## Serine/threonine-protein kinase tousled-like 2 (Tlk2), Mus musculus

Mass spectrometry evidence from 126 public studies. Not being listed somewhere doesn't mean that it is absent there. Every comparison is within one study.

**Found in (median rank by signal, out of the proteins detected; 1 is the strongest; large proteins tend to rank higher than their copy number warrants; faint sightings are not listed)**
- muscle stem cells: no. 290 of 6900 (1 study)
- pelvis: no. 1200 of 6100 (1 study)
- femur: no. 1400 of 6200 (1 study)
- NIH-3T3 cells: no. 1500 of 6200 (2 studies, 670 to 2300)
- forearm bone: no. 1800 of 6400 (1 study)
- spinal cord macrophages: no. 2100 of 8400 (1 study)
- somites: no. 2000 of 7500 (1 study)
- posterior presomitic mesoderm: no. 2000 of 7400 (1 study)
- anterior presomitic mesoderm: no. 2000 of 7500 (1 study)
- MH22a cells: no. 1900 of 6300 (1 study)
- bone marrow inflammatory monocytes: no. 1900 of 6700 (1 study)
- pancreas: no. 2200 of 7900 (1 study)
- tenocytes: no. 2100 of 6200 (1 study)
- round spermatids: no. 2300 of 7000 (1 study)
- ML-1 cells: no. 2500 of 7000 (1 study)
- retina: no. 2400 of 5900 (4 studies, 1700 to 3200)
- spermatocytes: no. 2600 of 7000 (1 study)
- retinal progenitor cells: no. 2200 of 4700 (1 study)
- blood progenitor cells: no. 3000 of 8300 (1 study)
- Th17 cells: no. 2600 of 6000 (1 study)
- naive CD4+ T cells: no. 2300 of 4500 (1 study)
- B16-F10 cells: no. 3000 of 7400 (1 study)
- CD4+ T cells: no. 3000 of 7200 (4 studies, 2700 to 4300)
- lymph node T cells: no. 3000 of 7000 (1 study)
- CD8+ T cells: no. 3100 of 7100 (8 studies, middle half 2700 to 4100)
- CGR8 cells: no. 2800 of 6000 (1 study)
- Th2 cells: no. 3200 of 7200 (2 studies, 3100 to 3200)
- MIN6 cells: no. 3400 of 8300 (1 study)
- NSC-34 cells: no. 3100 of 6300 (1 study)
- marginal zone B cells: no. 2700 of 4900 (1 study)
- splenic marginal zone B cells: no. 2700 of 4900 (1 study)
- B16 cells: no. 3000 of 5600 (1 study)
- embryonic stem cells: no. 3100 of 5900 (12 studies, middle half 2400 to 3700)
- embryonic cerebral cortex: no. 3000 of 5300 (1 study)
- LM3 cells: no. 3100 of 5800 (1 study)
- microglia: no. 3500 of 7400 (3 studies, 1800 to 3900)
- calvaria: no. 2800 of 4600 (1 study)
- spermatogonia: no. 3200 of 5900 (2 studies)
- induced regulatory T cells: no. 2600 of 3800 (1 study)
- T cells: no. 3500 of 6800 (2 studies, 2700 to 4300)
- embryo head: no. 3700 of 7400 (1 study)
- immortalized bone marrow-derived macrophages: no. 3000 of 4800 (2 studies, 2900 to 3000)
- pluripotent stem cells: no. 3600 of 7000 (1 study)
- head: no. 3300 of 5800 (1 study)
- cortical neurons (Mus musculus with West Nile virus): no. 3000 of 4800 (1 study)
- spinal cord stem cell cultures: no. 3100 of 4900 (1 study)
- neocortex: no. 3300 of 5100 (1 study)
- spleen: no. 3600 of 6100 (3 studies, 2600 to 5900)
- heart: no. 3300 of 4900 (1 study)
- cortical neurons: no. 3900 of 6700 (2 studies, 3200 to 4500)
- gastruloids: no. 3400 of 5000 (1 study)
- kidney: no. 3900 of 6800 (1 study)
- activated splenocytes: no. 3400 of 5000 (1 study)
- lung fibroblasts: no. 4000 of 7100 (1 study)
- striatum: no. 4300 of 8300 (2 studies, 3000 to 5700)
- thymus: no. 4300 of 8000 (1 study)
- B cells: no. 4000 of 6800 (2 studies, 3800 to 4200)
- colon epithelial cells: no. 4300 of 7700 (1 study)
- LLC cells: no. 3600 of 5500 (1 study)
- Hepa 1-6 cells: no. 4400 of 7800 (1 study)
- N9 microglia: no. 4000 of 6300 (1 study)
- cerebellum: no. 4200 of 6700 (2 studies, 3900 to 4500)
- liver sinusoidal endothelial cells: no. 4100 of 6500 (1 study)
- activated B cells: no. 4500 of 7800 (2 studies, 4100 to 4900)
- brain: no. 4600 of 7600 (5 studies, 3000 to 6600)
- hematopoietic progenitor cells: no. 4300 of 6600 (1 study)
- BV-2 cells: no. 4100 of 6200 (3 studies, 3500 to 5600)
- embryo: no. 4000 of 5700 (1 study)
- cortical astrocytes: no. 4300 of 6500 (1 study)
- cerebral cortex: no. 4400 of 6800 (1 study)
- embryonic fibroblasts: no. 4600 of 6900 (8 studies, middle half 3600 to 4700)
- neuroblastoma tumor: no. 5000 of 8200 (2 studies, 4400 to 5700)
- cytotoxic T cells: no. 4500 of 6600 (1 study)
- hepatoma cells: no. 5200 of 8600 (1 study)
- pancreatic cancer cells: no. 4700 of 7100 (1 study)
- testis: no. 5200 of 8500 (4 studies, 4100 to 5800)
- bone marrow-derived macrophages: no. 5000 of 7800 (1 study)
- thalamus: no. 5400 of 8800 (1 study)
- IMG microglial cells: no. 5400 of 8300 (1 study)
- glomeruli: no. 6800 of 9700 (1 study)

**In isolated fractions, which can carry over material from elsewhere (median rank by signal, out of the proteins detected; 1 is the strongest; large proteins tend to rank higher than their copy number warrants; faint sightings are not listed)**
- embryonic stem cells, chromatin: no. 1500 of 7900 (1 study)
- embryonic stem cells, nucleus: no. 1700 of 6700 (1 study)

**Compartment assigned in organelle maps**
- nuclear chromatin: E14TG2a cells
- chromatin: E14TG2a cells

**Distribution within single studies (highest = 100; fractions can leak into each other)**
- microglia 100, BV-2 cells 28, cultured microglia 8

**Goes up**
- anti-CD40 + IL-4 (40 h) vs naive, in B cells purified from lymph nodes of adult C57BL/6 mice: 1.6-fold (n=3)
- anti-IgM (40 h) vs naive, in B cells purified from lymph nodes of adult C57BL/6 mice: 1.8-fold (n=3)
- anti-IgM + anti-CD40 (40 h) vs naive, in B cells purified from lymph nodes of adult C57BL/6 mice: 1.8-fold (n=3)
- anti-IgM + anti-CD40 + IL-4 (40 h) vs naive, in B cells purified from lymph nodes of adult C57BL/6 mice: 2-fold (n=3)
- anti-IgM + IL-4 (40 h) vs naive, in B cells purified from lymph nodes of adult C57BL/6 mice: 1.8-fold (n=3)
- LPS (24 h) vs untreated, in Kdm5b knockout cells, in immortalized adult-derived mouse microglial (IMG) cells: 1.6-fold (n=3)
- wild-type Citrobacter rodentium infection vs uninfected, in intestinal epithelial cells isolated from the colon of mice: 1.5-fold (n=2)
- early pachytene vs zygotene spermatocytes, in sorted male germ cells from mouse testis: 1.8-fold (n=3)
- Mov10l1 conditional knockout vs littermate control, in testes of adult mice: 1.6-fold (n=5)

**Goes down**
- CRM12 C. rodentium-attached cells (6 dpi) vs uninfected, in EpCAM+ colonic epithelial cells sorted from distal colon of C57BL/6 mice: 1.3-fold (n=3)
- 4 weeks vs 1 week of age, in kidney of C57BL/6J mice: 1.8-fold (n=10)
- 8 weeks vs 4 weeks of age, in spleen of C57BL/6J mice: 1.5-fold (n=10)

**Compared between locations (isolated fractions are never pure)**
- kidney vs liver, ZT7, in Mus musculus nuclear extract: 1.6-fold lower (n=3)

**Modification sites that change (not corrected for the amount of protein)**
- S102 phosphorylation (O55047): HBSS starvation (1 h) vs fed DMEM, in ULK1-re-expressing cells, in ULK1/ULK2 double knockout mouse embryonic fibroblasts: 3.1-fold lower (n=5)
- S108 phosphorylation (O55047): HBSS starvation (1 h) vs fed DMEM, in ULK1-re-expressing cells, in ULK1/ULK2 double knockout mouse embryonic fibroblasts: 1.9-fold higher (n=5)
- S110 phosphorylation (UID13278): 0.1 Gy X-rays vs unirradiated, 24 h after irradiation, in mouse IB10 embryonic stem cells: 1.6-fold lower (n=6)
- S111 phosphorylation (UID13279): 0.1 Gy X-rays vs unirradiated, 24 h after irradiation, in mouse IB10 embryonic stem cells: 1.6-fold lower (n=6)
- S150 phosphorylation (O55047): 4OHT induction of cRAF-ErT2 (2 h) vs non-induced, both with DMSO, in Erk1-knockout, Erk2-null mouse embryonic stem cells expressing analogue-sensitive Erk2 Q103A and inducible cRAF-ErT2: 1.5-fold higher (n=3)
- S150 phosphorylation (O55047): 1-NM-PP1 vs DMSO pretreatment, both with 4OHT induction, in Erk1-knockout, Erk2-null mouse embryonic stem cells expressing analogue-sensitive Erk2 Q103A and inducible cRAF-ErT2: 1.7-fold lower (n=3)
- S34 phosphorylation (O55047): ruxolitinib and EPO vs EPO alone, wild-type JAK2, in mouse Ba/F3 pro-B cells expressing JAK2: 3.3-fold higher (n=4)
- S35 phosphorylation (O55047): ruxolitinib and EPO vs EPO alone, wild-type JAK2, in mouse Ba/F3 pro-B cells expressing JAK2: 3.4-fold higher (n=4)
- S38 phosphorylation (O55047): ruxolitinib and EPO vs EPO alone, wild-type JAK2, in mouse Ba/F3 pro-B cells expressing JAK2: 3-fold higher (n=4)
- S46 phosphorylation (O55047): ruxolitinib and EPO vs EPO alone, wild-type JAK2, in mouse Ba/F3 pro-B cells expressing JAK2: 2.9-fold lower (n=4)
- S73 phosphorylation (O55047): JAK2 V617F vs wild-type JAK2, both untreated, in mouse Ba/F3 pro-B cells expressing JAK2: quantified only in WT untreated (n=4)
- S73 phosphorylation (UID13261): 0.1 Gy X-rays vs unirradiated, 24 h after irradiation, in mouse IB10 embryonic stem cells: 2.5-fold higher (n=6)
- S94 phosphorylation (UID83982): 0.1 Gy X-rays vs unirradiated, 0.5 h after irradiation, in mouse IB10 embryonic stem cells: 1.6-fold lower (n=6)